== Ankfy1, Rabankyrin-5, Mus musculus (entries 1 to 171 of 343) ==

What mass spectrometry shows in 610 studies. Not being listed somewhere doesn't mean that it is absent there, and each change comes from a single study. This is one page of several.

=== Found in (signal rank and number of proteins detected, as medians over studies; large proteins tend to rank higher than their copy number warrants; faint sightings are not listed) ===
• blood myeloid cells; #290 of 6000 (1 study)
• liver endothelial cells; #250 of 4100 (1 study)
• B cells; #340 of 6000 (3 studies, 270 to 870)
• MH22a cells; #420 of 6300 (1 study)
• Hepa 1-6 cells; #470 of 7800 (1 study)
• liver sinusoidal endothelial cells; #500 of 6500 (1 study)
• cortical astrocytes; #550 of 6500 (1 study)
• embryo head; #630 of 7400 (1 study)
• bone marrow inflammatory monocytes; #680 of 6700 (1 study)
• ML-1 cells; #720 of 7000 (1 study)
• gastric epithelial cells; #590 of 4400 (1 study)
• thalamus; #850 of 8800 (1 study)
• preosteoclasts; #700 of 5600 (1 study)
• spinal cord stem cell cultures; #660 of 4900 (1 study)
• B16-F10 cells; #820 of 7400 (1 study)
• reticulocytes; #440 of 2000 (1 study)
• N9 microglia; #820 of 6300 (1 study)
• pericytes; #820 of 5000 (1 study)
• cancer-associated fibroblasts; #900 of 5500 (1 study)
• cortical neurons (Mus musculus with West Nile virus); #850 of 4800 (1 study)
• activated B cells; #1100 of 7800 (2 studies, 940 to 1200)
• MutuDC cells; #1000 of 6400 (1 study)
• lymph node T cells; #1000 of 7000 (1 study)
• spinal cord macrophages; #1200 of 8400 (1 study)
• B16 cells; #960 of 5600 (1 study)
• lung fibroblasts; #1100 of 7100 (1 study)
• AML cells; #980 of 5600 (1 study)
• alveolar macrophages; #840 of 4000 (1 study)
• iKras PDAC cells; #960 of 5100 (1 study)
• mIMCD-3 cells; #960 of 5100 (2 studies, 670 to 1200)
• NSC-34 cells; #1100 of 6300 (1 study)
• intestinal epithelial cells; #1200 of 7300 (1 study)
• mini-oocytes; #1100 of 6000 (1 study)
• peritoneal mast cells; #950 of 4700 (1 study)
• spleen B cells; #1100 of 5900 (2 studies, 960 to 1200)
• dorsal root ganglion macrophages; #610 of 1900 (1 study)
• colon epithelial cells; #990 of 4700 (5 studies, 790 to 2400)
• LLC cells; #1100 of 5500 (1 study)
• fibroblasts; #1200 of 6400 (2 studies)
• lung neutrophils; #920 of 4000 (2 studies, 870 to 970)
• glomeruli; #1500 of 9700 (1 study)
• bone marrow pro/pre-B cells; #960 of 4200 (1 study)
• dorsal root ganglion; #1300 of 7900 (3 studies, 1300 to 2800)
• peritoneal macrophages; #1300 of 6800 (1 study)
• bone marrow-derived macrophages; #1000 of 4300 (12 studies, middle half 620 to 1300)
• cultured microglia; #1300 of 7000 (1 study)
• forebrain excitatory neurons; #1100 of 4700 (1 study)
• spermatocytes; #1400 of 7000 (1 study)
• distal colon; #1300 of 6000 (1 study)
• proximal colon; #1300 of 5900 (1 study)
• forebrain; #1500 of 7600 (1 study)
• peritoneal exudate cells; #1200 of 4700 (1 study)
• activated splenocytes; #1200 of 5000 (1 study)
• glomerular endothelial cells; #1100 of 4000 (1 study)
• skin fibroblasts; #1200 of 5400 (1 study)
• spinal cord neural stem cells; #1300 of 5400 (1 study)
• cortical cultures (Mus musculus with Human alphaherpesvirus 1); #1100 of 4100 (1 study)
• blood progenitor cells; #1600 of 8300 (1 study)
• prefrontal cortex; #1400 of 6200 (3 studies, 1200 to 2100)
• cortical neurons; #1200 of 4900 (9 studies, middle half 900 to 1700)
• Th2 cells; #1500 of 7200 (2 studies, 1500 to 1600)
• MII oocytes; #1300 of 5200 (3 studies, 1200 to 1300)
• ileum; #1100 of 3800 (2 studies, 980 to 1300)
• 8-cell embryo; #1100 of 3900 (2 studies)
• bone marrow neutrophils; #1100 of 3700 (4 studies, 150 to 1200)
• microglia; #1400 of 5600 (10 studies, middle half 1100 to 2500)
• synovial fluid cells; #1000 of 3100 (1 study)
• late 1-cell embryo; #1400 of 5200 (2 studies, 1300 to 1400)
• kidney glomerulus; #1700 of 8800 (1 study)
• cortical cultures; #1200 of 4200 (1 study)
• late 2-cell embryo; #1400 of 5200 (2 studies, 1300 to 1400)
• podocytes; #1400 of 5500 (2 studies, 1300 to 1500)
• bone marrow monocytes; #1200 of 4100 (1 study)
• lung adenocarcinoma cells; #1400 of 5500 (1 study)
• immortalized macrophages; #1100 of 3400 (2 studies, 920 to 1400)
• KPK cells; #1200 of 3700 (1 study)
• spleen; #1600 of 6300 (12 studies, middle half 1000 to 1700)
• C2C12 cells; #1500 of 6100 (2 studies, 1400 to 1600)
• spleen T cells; #1100 of 3300 (1 study)
• lung tumor; #1400 of 5000 (2 studies, 870 to 1900)
• KP-1 cells; #1200 of 3600 (1 study)
• mesangial cells; #1200 of 3500 (1 study)
• activated CD4+ T cells; #1400 of 4600 (2 studies, 1100 to 1700)
• BV-2 cells; #1600 of 6100 (4 studies, 1100 to 1900)
• macrophages; #1500 of 5500 (2 studies, 1400 to 1600)
• 4-cell embryo; #1200 of 3600 (2 studies, 1200 to 1300)
• osteoclasts; #1200 of 3400 (1 study)
• neural stem cells; #1700 of 6500 (2 studies, 1300 to 2100)
• hippocampal neurons; #1800 of 7300 (2 studies, 1600 to 1900)
• blastocyst; #1500 of 5100 (2 studies, 1300 to 1600)
• E0771 cells; #1600 of 6000 (1 study)
• sciatic nerve; #1700 of 6400 (5 studies, 880 to 2700)
• cardiac endothelial cells; #970 of 2100 (1 study)
• Ba/F3 cells; #1500 of 4900 (3 studies, 1400 to 1600)
• NIH-3T3 cells; #1500 of 5300 (6 studies, 580 to 2000)
• gonadal white adipocytes; #1900 of 7600 (1 study)
• cytotoxic T cells; #1700 of 6600 (5 studies, 1100 to 2100)
• kidney medullary cells; #1400 of 4200 (1 study)
• kidney; #1500 of 5200 (24 studies, middle half 1100 to 2000)
• CLU177 cells; #1400 of 4100 (1 study)
• RAW264.7 cells; #1500 of 5100 (4 studies, 890 to 2000)
• embryonic cerebral cortex; #1700 of 6200 (2 studies, 1200 to 2200)
• primary neurons; #2100 of 9200 (1 study)
• naive CD4+ T cells; #1400 of 3800 (3 studies, 1300 to 2000)
• reprogrammed hepatocytes; #1400 of 3800 (1 study)
• CGR8 cells; #1700 of 6000 (1 study)
• hippocampal slice culture; #930 of 1800 (1 study)
• gastruloids; #1600 of 5000 (1 study)
• alveolar type 2 cells; #1400 of 3700 (1 study)
• full-grown oocytes; #1300 of 3200 (2 studies, 1200 to 1400)
• spermatogonia; #1800 of 5900 (2 studies, 1500 to 2000)
• Hoxb8-derived macrophages; #1700 of 5100 (2 studies, 1400 to 2000)
• IMG microglial cells; #2100 of 7700 (2 studies, 1800 to 2300)
• retinal progenitor cells; #1600 of 4700 (1 study)
• neocortex; #1700 of 5100 (1 study)
• T cells; #1800 of 6100 (3 studies, 1300 to 2400)
• morula; #1400 of 3300 (3 studies, 910 to 2100)
• thymus; #2100 of 7800 (3 studies, 910 to 2300)
• ovary; #2000 of 6900 (2 studies, 1600 to 2400)
• blood basophils; #1500 of 3700 (1 study)
• bEnd.3 cells; #1800 of 5300 (2 studies, 1500 to 2100)
• astrocytes; #2000 of 6800 (2 studies, 850 to 3200)
• thoracic aorta; #2200 of 7900 (1 study)
• CD4+ T cells; #2000 of 7100 (7 studies, 1100 to 2500)
• embryo; #1800 of 5400 (2 studies, 1300 to 2300)
• embryonic fibroblasts; #1800 of 5500 (23 studies, middle half 1300 to 2200)
• forepaw; #1400 of 3500 (1 study)
• colon; #1500 of 3700 (10 studies, middle half 1400 to 2300)
• bone marrow-derived macrophages (Mus musculus with Mycobacterium avium); #1100 of 2100 (1 study)
• calvarial osteoblasts; #1700 of 4800 (1 study)
• muscle satellite cells; #1300 of 2700 (1 study)
• CD8+ T cells; #2000 of 6500 (14 studies, middle half 1600 to 2700)
• bone marrow; #1700 of 4400 (4 studies, 1400 to 2000)
• lung; #1900 of 5700 (19 studies, middle half 1600 to 2300)
• colon (Mus musculus with Citrobacter rodentium); #1700 of 4700 (1 study)
• 1-cell embryo; #1200 of 2500 (1 study)
• large intestine; #2200 of 7300 (1 study)
• 3T3-L1 adipocytes; #1400 of 3000 (1 study)
• pancreatic cancer organoids; #1900 of 5100 (1 study)
• nucleus accumbens; #1900 of 5400 (1 study)
• oocytes; #1600 of 3600 (4 studies, 530 to 1900)
• anterior presomitic mesoderm; #2300 of 7500 (1 study)
• visceral adipose tissue; #2400 of 8700 (1 study)
• splenic red pulp macrophages; #2100 of 6400 (1 study)
• lineage-negative bone marrow cells; #1700 of 4000 (1 study)
• bone marrow-derived dendritic cells (Mus musculus with Murine coronavirus); #1300 of 2600 (1 study)
• primary myoblasts; #2000 of 6000 (1 study)
• 2-cell embryo; #1200 of 2200 (1 study)
• Pfa1 cells; #1700 of 4100 (1 study)
• cecum; #1700 of 4200 (1 study)
• colon epithelium (Mus musculus with Citrobacter rodentium); #2100 of 6300 (1 study)
• preCFU-E bone marrow progenitors; #1800 of 4400 (1 study)
• glomerulus; #2100 of 6100 (3 studies, 1400 to 2400)
• intestinal organoids; #1900 of 5300 (2 studies, 1700 to 2200)
• back skin; #1600 of 3600 (1 study)
• somites; #2300 of 7500 (1 study)
• T-cell blasts; #1700 of 4100 (1 study)
• forearm bone; #2200 of 6400 (1 study)
• Hoxb8-derived neutrophils; #1700 of 3900 (1 study)
• mast cells; #2200 of 6600 (1 study)
• immortalized bone marrow-derived macrophages; #1800 of 4400 (5 studies, 900 to 2600)
• retina; #2200 of 6700 (4 studies, 1800 to 5300)
• epididymal white adipose tissue; #2000 of 5500 (4 studies, 1700 to 2700)
• subcutaneous adipose tissue; #2600 of 8700 (1 study)
• muscle; #1600 of 3500 (1 study)
• brain; #2000 of 5500 (38 studies, middle half 1600 to 2400)
• bone marrow-derived dendritic cells; #1500 of 2900 (2 studies, 1300 to 1700)
• corpus callosum; #2000 of 5100 (2 studies)
• stomach; #2400 of 7700 (3 studies, 2100 to 2800)
• natural killer cells; #1900 of 4600 (2 studies, 1800 to 2000)
• LM3 cells; #2100 of 5800 (1 study)